## Protein abundance in vehicle-treated human MO3.13 cells, control for cannabinoid agonists (rows 1–411 of 1647)

Cells of the human oligodendrocytic line MO3.13, a hybrid of oligodendrocytes and rhabdomyosarcoma cells, were treated with vehicle alone for 8 hours. They serve as the reference for treatment with WIN55,212-2, a synthetic agonist of CB1 and CB2 receptors. Proteins from whole cells were quantified by label-free ion-mobility mass spectrometry.

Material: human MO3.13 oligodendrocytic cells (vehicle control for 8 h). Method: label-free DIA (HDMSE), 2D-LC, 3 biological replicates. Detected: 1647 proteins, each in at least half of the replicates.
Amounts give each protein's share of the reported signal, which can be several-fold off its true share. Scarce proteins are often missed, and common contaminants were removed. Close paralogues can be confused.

VIM/NEFL/DUOX2/… [P08670]: 22000 ppm; PPIA [P62937]: 14000 ppm; TUBA1B [P68363]: 13000 ppm; HSPA8 [P11142]: 12000 ppm; EIF4A1 [P60842]: 10000 ppm; PFN1 [P07737]: 10000 ppm; ACTB/ACTG1 [P60709]: 9800 ppm; HSP90AB1/HSP90AB3P [P08238]: 9600 ppm; NCL [P19338]: 9200 ppm; HSP90AA1 [P07900]: 7600 ppm; EEF2 [P13639]: 7300 ppm; H4C1 [P62805]: 7300 ppm; NPM1 [P06748]: 6800 ppm; TPT1/TPT1P8 [P13693]: 6200 ppm; LDHA/LDHAL6A [P00338]: 6000 ppm; H3C1 [P68431]: 6000 ppm; PRDX1 [Q06830]: 6000 ppm; EEF1A1P5 [Q5VTE0]: 5700 ppm; ALDOA/ALDOB [P04075]: 5600 ppm; PRPF19 [Q9UMS4]: 5600 ppm.
PKM [P14618]: 5500 ppm; PSMC4 [P43686]: 5100 ppm; POTEE [Q6S8J3]: 4800 ppm; TUBB [P07437]: 4600 ppm; H3-3A [P84243]: 4600 ppm; RPL8 [P62917]: 4500 ppm; RPL21 [P46778]: 4400 ppm; NES [P48681]: 4300 ppm; VCP [P55072]: 4200 ppm; HNRNPA2B1 [P22626]: 4200 ppm; HSPA5/UTS2/ITIH6 [P11021]: 4100 ppm; CLIC1 [O00299]: 4000 ppm; MATR3 [P43243]: 4000 ppm; XRCC5 [P13010]: 3800 ppm; HSP90B1 [P14625]: 3800 ppm; HNRNPK [P61978]: 3800 ppm; RPL10 [P27635]: 3700 ppm; KHSRP [Q92945]: 3700 ppm; NAP1L1 [P55209]: 3600 ppm; TUBA8 [Q9NY65]: 3600 ppm.
SYNCRIP [O60506]: 3500 ppm; ATP5F1B [P06576]: 3500 ppm; TXN [P10599]: 3400 ppm; PLEC [Q15149]: 3300 ppm; TUFM [P49411]: 3200 ppm; TUBB6 [Q9BUF5]: 3200 ppm; FASN [P49327]: 3200 ppm; P4HB [P07237]: 3100 ppm; MYH10 [P35580]: 3100 ppm; HNRNPM [P52272]: 3100 ppm; ANXA1 [P04083]: 3100 ppm; ANXA6 [P08133]: 3100 ppm; NUP107 [P57740]: 3000 ppm; ATIC [P31939]: 3000 ppm; SPTBN4 [Q9H254]: 3000 ppm; HNRNPH1/TRPV5 [P31943]: 3000 ppm; GAPDH [P04406]: 3000 ppm; H2BC9/H2BC5/H2BC4/… [Q93079]: 3000 ppm; FSCN1 [Q16658]: 3000 ppm; EIF5A/EIF5A2 [P63241]: 3000 ppm.
SERPINH1 [P50454]: 2900 ppm; RPS12 [P25398]: 2900 ppm; CCT5 [P48643]: 2900 ppm; CALR [P27797]: 2900 ppm; HSPD1 [P10809]: 2900 ppm; MCM2 [P49736]: 2800 ppm; CCT2 [P78371]: 2800 ppm; IMPDH2 [P12268]: 2800 ppm; PDIA3 [P30101]: 2800 ppm; ATP5F1A [P25705]: 2800 ppm; CCT7 [Q99832]: 2700 ppm; HERC2 [O95714]: 2700 ppm; MAP2K1 [Q02750]: 2700 ppm; PGK1/PGK2 [P00558]: 2700 ppm; TKT [P29401]: 2600 ppm; RPL3 [P39023]: 2600 ppm; LDHB [P07195]: 2600 ppm; AKR1A1/AKR1E2 [P14550]: 2500 ppm; ENO1/FER1L5 [P06733]: 2500 ppm; RPS18 [P62269]: 2400 ppm.
HSPE1 [P61604]: 2400 ppm; G3BP2 [Q9UN86]: 2400 ppm; TUBA4A [P68366]: 2400 ppm; S100A11 [P31949]: 2400 ppm; S100A4 [P26447]: 2400 ppm; SFPQ [P23246]: 2400 ppm; PPIAL4A/PPIAL4G [Q9Y536]: 2300 ppm; HNRNPD [Q14103]: 2300 ppm; TUBB4B [P68371]: 2300 ppm; LRPPRC [P42704]: 2200 ppm; SRSF7 [Q16629]: 2200 ppm; RPS7 [P62081]: 2200 ppm; SRSF2 [Q01130]: 2200 ppm; DES [P17661]: 2200 ppm; ACTC1/ACTA2/ACTG2/… [P68032]: 2200 ppm; CCAR2 [Q8N163]: 2100 ppm; RPL4 [P36578]: 2100 ppm; HSPB1 [P04792]: 2100 ppm; TUBB2A/TUBB2B [Q13885]: 2100 ppm; FLNA [P21333]: 2100 ppm.
VDAC2 [P45880]: 2100 ppm; PSMC3 [P17980]: 2000 ppm; VCL [P18206]: 2000 ppm; RANBP1 [P43487]: 2000 ppm; CALM1/CALM2/CALM3 [P0DP23]: 2000 ppm; C1QBP [Q07021]: 2000 ppm; RPS4X/RPS4Y1/RPS4Y2 [P62701]: 2000 ppm; COPB1 [P53618]: 2000 ppm; NUMA1 [Q14980]: 2000 ppm; APRT [P07741]: 2000 ppm; RUVBL1 [Q9Y265]: 2000 ppm; RAN [P62826]: 1900 ppm; YWHAZ [P63104]: 1900 ppm; MKI67 [P46013]: 1900 ppm; TCP1 [P17987]: 1900 ppm; PSMA1 [P25786]: 1900 ppm; PTBP1 [P26599]: 1900 ppm; HNRNPU [Q00839]: 1900 ppm; H2AJ/H2AC11/H2AC7/… [Q9BTM1]: 1900 ppm; ANXA2 [P07355]: 1900 ppm.
PDIA6 [Q15084]: 1800 ppm; NME2/NME2P1 [P22392]: 1800 ppm; H2BC1 [Q96A08]: 1800 ppm; EEF1G [P26641]: 1800 ppm; HNRNPAB [Q99729]: 1800 ppm; HNRNPH3 [P31942]: 1800 ppm; HNRNPUL2 [Q1KMD3]: 1800 ppm; H2AZ2/H2AZ1 [Q71UI9]: 1800 ppm; CLTC [Q00610]: 1800 ppm; PDCD11 [Q14690]: 1700 ppm; MCM4 [P33991]: 1700 ppm; NEFM [P07197]: 1700 ppm; TNPO1 [Q92973]: 1700 ppm; RPS3A [P61247]: 1700 ppm; CCT8 [P50990]: 1700 ppm; LAP3 [P28838]: 1700 ppm; HNRNPR [O43390]: 1700 ppm; CCT6A [P40227]: 1700 ppm; ILF3 [Q12906]: 1700 ppm; PARK7 [Q99497]: 1700 ppm.
RPS28 [P62857]: 1600 ppm; SERBP1 [Q8NC51]: 1600 ppm; LDHAL6B [Q9BYZ2]: 1600 ppm; STMN1 [P16949]: 1600 ppm; MDH2 [P40926]: 1600 ppm; MCM7 [P33993]: 1600 ppm; HINT1 [P49773]: 1600 ppm; RBM14 [Q96PK6]: 1600 ppm; TLN1 [Q9Y490]: 1500 ppm; PA2G4 [Q9UQ80]: 1500 ppm; PHB1 [P35232]: 1500 ppm; PRKCSH [P14314]: 1500 ppm; HMGB1 [P09429]: 1500 ppm; PPIB [P23284]: 1500 ppm; GPI [P06744]: 1500 ppm; RPS17 [P08708]: 1500 ppm; EEF1D [P29692]: 1500 ppm; MYL6/MYL6B [P60660]: 1500 ppm; ERP44 [Q9BS26]: 1500 ppm; MCMBP [Q9BTE3]: 1500 ppm.
RPS11 [P62280]: 1500 ppm; HDGF [P51858]: 1500 ppm; RPL12 [P30050]: 1400 ppm; RPL13 [P26373]: 1400 ppm; PPP1CB [P62140]: 1400 ppm; LAMB1 [P07942]: 1400 ppm; HYOU1 [Q9Y4L1]: 1400 ppm; RPRD1B [Q9NQG5]: 1400 ppm; TRMT112 [Q9UI30]: 1400 ppm; NONO [Q15233]: 1400 ppm; PFAS [O15067]: 1400 ppm; YBX1 [P67809]: 1400 ppm; KMT2D [O14686]: 1400 ppm; HSPA9 [P38646]: 1400 ppm; IGF2BP1 [Q9NZI8]: 1400 ppm; PRDX2 [P32119]: 1400 ppm; RPL23 [P62829]: 1300 ppm; HNRNPL [P14866]: 1300 ppm; RPL15 [P61313]: 1300 ppm; RPL19 [P84098]: 1300 ppm.
SF3A2 [Q15428]: 1300 ppm; DHX9 [Q08211]: 1300 ppm; YWHAQ [P27348]: 1300 ppm; STIP1 [P31948]: 1300 ppm; DARS1 [P14868]: 1300 ppm; SET/SETSIP [Q01105]: 1300 ppm; RPS26/RPS26P11 [P62854]: 1300 ppm; PCBP2 [Q15366]: 1300 ppm; RACK1 [P63244]: 1300 ppm; FLNC [Q14315]: 1300 ppm; PSMB6 [P28072]: 1300 ppm; CRIP2 [P52943]: 1300 ppm; PCBP1 [Q15365]: 1300 ppm; PSMD2 [Q13200]: 1300 ppm; HNRNPDL [O14979]: 1300 ppm; ALYREF [Q86V81]: 1300 ppm; TUBA1C [Q9BQE3]: 1300 ppm; RPL31 [P62899]: 1200 ppm; FKBP4 [Q02790]: 1200 ppm; RPLP0 [P05388]: 1200 ppm.
PGAM1 [P18669]: 1200 ppm; DYNLL1 [P63167]: 1200 ppm; ACTN1 [P12814]: 1200 ppm; KPNB1/PNPLA5 [Q14974]: 1200 ppm; RPL30 [P62888]: 1200 ppm; CALU [O43852]: 1200 ppm; CCT3/CDO1 [P49368]: 1200 ppm; HDLBP [Q00341]: 1200 ppm; GANAB [Q14697]: 1200 ppm; CCDC88B [A6NC98]: 1200 ppm; PDIA4 [P13667]: 1200 ppm; MSH6 [P52701]: 1200 ppm; ACTR3 [P61158]: 1200 ppm; RPS2 [P15880]: 1200 ppm; EIF3I [Q13347]: 1200 ppm; TRA2B [P62995]: 1200 ppm; ANXA5 [P08758]: 1200 ppm; MAPRE1/MAPRE2 [Q15691]: 1200 ppm; HS3ST5 [Q8IZT8]: 1100 ppm; CFL1 [P23528]: 1100 ppm.
EIF3A [Q14152]: 1100 ppm; SPTBN1 [Q01082]: 1100 ppm; AARS1 [P49588]: 1100 ppm; CFAP73 [A6NFT4]: 1100 ppm; PCNA [P12004]: 1100 ppm; SND1 [Q7KZF4]: 1100 ppm; NASP [P49321]: 1100 ppm; GSPT1 [P15170]: 1100 ppm; LMNB1 [P20700]: 1100 ppm; GDI2 [P50395]: 1100 ppm; PPP2R1A [P30153]: 1100 ppm; RPL10A [P62906]: 1100 ppm; RPS13 [P62277]: 1100 ppm; PGD [P52209]: 1100 ppm; SRSF6 [Q13247]: 1100 ppm; RPL13A [P40429]: 1100 ppm; ACTN4 [O43707]: 1100 ppm; PSMB7 [Q99436]: 1100 ppm; TRIM72 [Q6ZMU5]: 1100 ppm; SNRNP200 [O75643]: 1100 ppm.
RPL7 [P18124]: 1100 ppm; PPP4R1 [Q8TF05]: 1100 ppm; MYH9 [P35579]: 1000 ppm; SCP2 [P22307]: 1000 ppm; LGALS1 [P09382]: 1000 ppm; COPG1 [Q9Y678]: 1000 ppm; ACTN2 [P35609]: 1000 ppm; CNN3 [Q15417]: 1000 ppm; DYNC1H1/ZNF860/ZNF879/… [Q14204]: 1000 ppm; EPS8L3 [Q8TE67]: 1000 ppm; GLS [O94925]: 1000 ppm; SH3GL1 [Q99961]: 1000 ppm; EIF5 [P55010]: 1000 ppm; IPO7 [O95373]: 1000 ppm; PEBP1 [P30086]: 1000 ppm; SEPTIN8 [Q92599]: 1000 ppm; RBM19 [Q9Y4C8]: 990 ppm; AHCY [P23526]: 990 ppm; CCT4 [P50991]: 990 ppm; HSPA1A/HSPA1B [P0DMV8]: 990 ppm.
HNRNPH2 [P55795]: 990 ppm; RPL27 [P61353]: 980 ppm; RBMX/RBMXL1/RBMXL2 [P38159]: 980 ppm; HSPH1 [Q92598]: 980 ppm; TRIP6 [Q15654]: 980 ppm; CAP1 [Q01518]: 980 ppm; RPL26 [P61254]: 970 ppm; TRIM28 [Q13263]: 970 ppm; EIF4H [Q15056]: 970 ppm; RPL39/RPL39P5 [P62891]: 960 ppm; ARHGDIA [P52565]: 960 ppm; FUBP1 [Q96AE4]: 950 ppm; SPTAN1 [Q13813]: 940 ppm; NAA15 [Q9BXJ9]: 930 ppm; TPI1 [P60174]: 920 ppm; NUP214 [P35658]: 920 ppm; CHID1 [Q9BWS9]: 920 ppm; EIF3C/EIF3CL [Q99613]: 920 ppm; AP2B1 [P63010]: 910 ppm; YWHAG [P61981]: 910 ppm.
RPS3 [P23396]: 900 ppm; SPTBN2 [O15020]: 900 ppm; DNM1L [O00429]: 890 ppm; CSE1L [P55060]: 890 ppm; RPL23A [P62750]: 890 ppm; NOLC1 [Q14978]: 880 ppm; RPS29 [P62273]: 880 ppm; MORC2 [Q9Y6X9]: 870 ppm; OLA1 [Q9NTK5]: 870 ppm; FUS [P35637]: 860 ppm; SH3GLB1 [Q9Y371]: 860 ppm; PRDX6 [P30041]: 850 ppm; RPS8 [P62241]: 850 ppm; SF3B3 [Q15393]: 850 ppm; ELAVL1/ELAVL4/ELAVL2 [Q15717]: 850 ppm; LPP [Q93052]: 850 ppm; XPO1 [O14980]: 850 ppm; PPP1CA [P62136]: 850 ppm; PAICS [P22234]: 850 ppm; RPS10 [P46783]: 850 ppm.
EIF1AY/EIF1AX [O14602]: 840 ppm; DDX1 [Q92499]: 840 ppm; SNX6 [Q9UNH7]: 830 ppm; UQCRH/UQCRHL [P07919]: 830 ppm; PHPT1 [Q9NRX4]: 820 ppm; DNAJA1 [P31689]: 820 ppm; RPLP1 [P05386]: 810 ppm; TRIM16 [O95361]: 810 ppm; RCN2 [Q14257]: 810 ppm; ST13/ST13P5 [P50502]: 810 ppm; TFRC [P02786]: 810 ppm; RPL32 [P62910]: 800 ppm; YWHAB [P31946]: 800 ppm; GART [P22102]: 800 ppm; HSP90AB2P [Q58FF8]: 790 ppm; RPL29 [P47914]: 790 ppm; COX5A [P20674]: 790 ppm; ACAT2 [Q9BWD1]: 780 ppm; HNRNPA1 [P09651]: 780 ppm; MAN2B1 [O00754]: 780 ppm.
DNAH5 [Q8TE73]: 770 ppm; LUC7L2 [Q9Y383]: 770 ppm; TXNDC12 [O95881]: 760 ppm; RCN1 [Q15293]: 760 ppm; PABPN1 [Q86U42]: 760 ppm; FUBP3 [Q96I24]: 760 ppm; NCAPH [Q15003]: 760 ppm; MAP4 [P27816]: 760 ppm; RPL27A [P46776]: 760 ppm; UQCRC2 [P22695]: 750 ppm; HNRNPC [P07910]: 750 ppm; HNRNPA3 [P51991]: 750 ppm; SNRPD1 [P62314]: 750 ppm; EIF3H [O15372]: 740 ppm; ARPC3 [O15145]: 740 ppm; MTHFD1 [P11586]: 740 ppm; ITPR1 [Q14643]: 730 ppm; BLTP1 [Q2LD37]: 730 ppm; CRIP1 [P50238]: 730 ppm; ZC3HAV1 [Q7Z2W4]: 730 ppm.
EEF1A1 [P68104]: 720 ppm; GSN [P06396]: 720 ppm; ATP6V1A [P38606]: 710 ppm; MYL1 [P05976]: 710 ppm; NQO1 [P15559]: 710 ppm; AK2 [P54819]: 710 ppm; COPA [P53621]: 710 ppm; G3BP1 [Q13283]: 710 ppm; VDAC1 [P21796]: 710 ppm; CSDE1/RAPSN [O75534]: 700 ppm; ARHGAP25 [P42331]: 700 ppm; NUP133 [Q8WUM0]: 700 ppm; RPS20 [P60866]: 700 ppm; U2AF1 [Q01081]: 700 ppm; SDHA [P31040]: 690 ppm; SUCLG1 [P53597]: 690 ppm; ALDH18A1 [P54886]: 690 ppm; EFTUD2 [Q15029]: 680 ppm; TPM2 [P07951]: 680 ppm; UBA1 [P22314]: 680 ppm.
LONP1 [P36776]: 680 ppm; GSTP1 [P09211]: 670 ppm; CORO1B [Q9BR76]: 660 ppm; ZYX [Q15942]: 660 ppm; CDKN2A/CDKN2B [P42771]: 660 ppm; H2AC18/H2AC20 [Q6FI13]: 650 ppm; PSMC2 [P35998]: 650 ppm; TRAP1 [Q12931]: 650 ppm; KHDRBS1 [Q07666]: 650 ppm; ATP5F1C [P36542]: 650 ppm; TUBA4B [Q9H853]: 640 ppm; RPL7A [P62424]: 640 ppm; ARCN1 [P48444]: 640 ppm; SCRN1 [Q12765]: 640 ppm; PNMA5/ABCA13/PNMA1 [Q96PV4]: 640 ppm; ECH1 [Q13011]: 640 ppm; FAU [P62861]: 640 ppm; RANGAP1 [P46060]: 630 ppm; PLRG1 [O43660]: 630 ppm; NSF [P46459]: 630 ppm.
DDX46 [Q7L014]: 630 ppm; SIPA1L3 [O60292]: 630 ppm; ESD [P10768]: 620 ppm; TPM3 [P06753]: 620 ppm; SF3A3 [Q12874]: 620 ppm; EIF4A3 [P38919]: 620 ppm; PRKAR1A/PRKAR1B [P10644]: 620 ppm; HSPA4 [P34932]: 620 ppm; CDK6/CDK14/LCK/… [Q00534]: 610 ppm; PTGES3 [Q15185]: 610 ppm; KIF5C [O60282]: 610 ppm; ENO3 [P13929]: 610 ppm; CFH [P08603]: 610 ppm; DDX39B [Q13838]: 610 ppm; ACACA [Q13085]: 610 ppm; CAPRIN1 [Q14444]: 610 ppm; MARS1 [P56192]: 600 ppm; PSMA7/PSMA8 [O14818]: 600 ppm; PDXK [O00764]: 600 ppm; NACA/TNK2/AADACL2 [E9PAV3]: 590 ppm.
CNPY2 [Q9Y2B0]: 590 ppm; TXNDC5 [Q8NBS9]: 590 ppm; RPL5 [P46777]: 590 ppm; NRXN3 [Q9HDB5]: 590 ppm; DPYSL3 [Q14195]: 590 ppm; ARHGAP15 [Q53QZ3]: 580 ppm; HDGFL2 [Q7Z4V5]: 580 ppm; REPIN1 [Q9BWE0]: 580 ppm; ANXA2P2 [A6NMY6]: 580 ppm; WDR1 [O75083]: 580 ppm; BTF3 [P20290]: 580 ppm.

Vimentin, cyclophilin A and tubulin lead the list, and the precursor intermediate filament nestin also ranks high. Glycolytic enzymes such as LDHA, aldolase A and pyruvate kinase also rank high, as is typical of cultured tumour-derived cells.